## Ig-like domain-containing protein (A0A5F4D5I3) in Canis lupus

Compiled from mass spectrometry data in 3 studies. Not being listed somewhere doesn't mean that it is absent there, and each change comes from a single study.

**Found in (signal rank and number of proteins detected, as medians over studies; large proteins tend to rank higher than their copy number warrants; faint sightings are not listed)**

* cerebrospinal fluid; rank 170 of 1000 (1 study)

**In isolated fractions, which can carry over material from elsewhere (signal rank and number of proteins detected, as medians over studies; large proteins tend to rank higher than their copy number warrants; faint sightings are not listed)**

* blood serum, depleted of abundant proteins; rank 44 of 370 (1 study)
* cerebrospinal fluid, SEC fraction 5; rank 160 of 1200 (1 study)
* cerebrospinal fluid, depleted of abundant proteins; rank 160 of 1100 (1 study)
* cerebrospinal fluid, SEC fraction 4; rank 300 of 1100 (1 study)
* distal colon, mucus; rank 680 of 3600 (1 study)
* proximal colon, mucus; rank 710 of 3200 (1 study)
* cecum, mucus; rank 670 of 2700 (1 study)

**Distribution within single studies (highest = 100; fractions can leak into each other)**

* fractions of cerebrospinal fluid: whole 100, depleted of abundant proteins 99, SEC fraction 5 63, SEC fraction 4 21, down to extracellular vesicles 12

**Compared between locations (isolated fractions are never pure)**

* SEC fraction 3 (EV-enriched) vs intact CSF, in pooled cerebrospinal fluid from dogs: 6.9× lower (n=3)
* SEC fraction 3 vs SEC fraction 5, in pooled cerebrospinal fluid from dogs: 5.4× lower (n=3)